Bacteroides thetaiotaomicron BT_3819 (PSP1 C-terminal domain-containing protein) [Q8A148]

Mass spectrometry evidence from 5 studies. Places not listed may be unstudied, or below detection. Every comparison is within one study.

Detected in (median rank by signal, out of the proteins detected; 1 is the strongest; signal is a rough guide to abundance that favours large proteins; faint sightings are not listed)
* cultured cells: rank 910 of 1900 (4 studies, 790 to 1000)
* cultured cells (Bacteroides thetaiotaomicron with Agathobacter rectalis): rank 1100 of 2000 (1 study)

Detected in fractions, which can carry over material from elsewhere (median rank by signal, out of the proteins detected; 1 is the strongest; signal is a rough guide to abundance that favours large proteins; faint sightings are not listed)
* cultured cells, membranes: rank 540 of 3200 (1 study)